## Tig Tiggrin, Drosophila melanogaster

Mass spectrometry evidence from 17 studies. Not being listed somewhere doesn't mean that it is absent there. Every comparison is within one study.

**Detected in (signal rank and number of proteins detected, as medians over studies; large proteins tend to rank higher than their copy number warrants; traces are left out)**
* flight muscle  no. 190 of 2200 (1 study)
* prepupa  no. 430 of 6900 (1 study)
* trachea  no. 170 of 700 (1 study)
* female reproductive tract  no. 280 of 1700 (1 study)
* larva  no. 570 of 5100 (2 studies, 390 to 740)
* midgut  no. 390 of 1400 (3 studies, 200 to 480)
* head  no. 720 of 4600 (4 studies, 330 to 1600)
* testis  no. 1500 of 5700 (1 study)
* whole body  no. 1600 of 4900 (2 studies, 1500 to 1700)

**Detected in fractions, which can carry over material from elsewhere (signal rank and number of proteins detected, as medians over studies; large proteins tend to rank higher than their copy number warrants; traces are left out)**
* embryo, nuclear matrix  no. 190 of 1300 (1 study)

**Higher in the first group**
* P. entomophila infection (6 h) vs uninfected — dissected guts of adult male Drosophila melanogaster — 1.6x (n=5)
* P. entomophila infection (16 h) vs uninfected — dissected guts of adult male Drosophila melanogaster — 1.7x (n=5)
* P. entomophila infection (16 h) vs uninfected — dissected guts of adult female Drosophila melanogaster — 2.5x (n=5)
* salm knockdown vs wild type — indirect flight muscles of adult Drosophila melanogaster — 4.4x (n=2)
* Lsp2 knockdown vs control — Drosophila melanogaster prepupae — 1.7x (n=6)

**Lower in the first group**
* heterozygous dilp1 mutation vs mtDNA mutator alone — whole third instar Drosophila melanogaster larvae — 1.7x (n=4)

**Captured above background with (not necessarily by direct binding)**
* Golgi Mgat2-TurboID vs cytosolic V5-TurboID labeling — NeutrAvidin pull-downs of biotinylated proteins from fat body of Drosophila melanogaster larvae 6 h after wing imaginal disc ablation — 8x (n=3)
* ER BirA*G3-ER vs cytosolic V5-TurboID labeling — NeutrAvidin pull-downs of biotinylated proteins from fat body of Drosophila melanogaster larvae 6 h after wing imaginal disc ablation — 28x (n=3)
* Golgi Mgat2-TurboID vs cytosolic V5-TurboID labeling — NeutrAvidin pull-downs of biotinylated proteins from fat body of Drosophila melanogaster larvae 0 h after wing imaginal disc ablation — 19x (n=3)
* ER BirA*G3-ER vs cytosolic V5-TurboID labeling — NeutrAvidin pull-downs of biotinylated proteins from fat body of Drosophila melanogaster larvae 0 h after wing imaginal disc ablation — 20x (n=3)
* Golgi Mgat2-TurboID vs lacZ control without TurboID — biotinylated proteins pulled down from larval hemolymph of Drosophila melanogaster expressing a biotin ligase in the fat body — 8x (n=3)
* Golgi Mgat2-TurboID vs cytosolic V5-TurboID — biotinylated proteins pulled down from larval hemolymph of Drosophila melanogaster expressing a biotin ligase in the fat body — 4.3x (n=3)
* ER BirA*G3-ER vs lacZ control without TurboID — biotinylated proteins pulled down from larval hemolymph of Drosophila melanogaster expressing a biotin ligase in the fat body — 7.7x (n=3)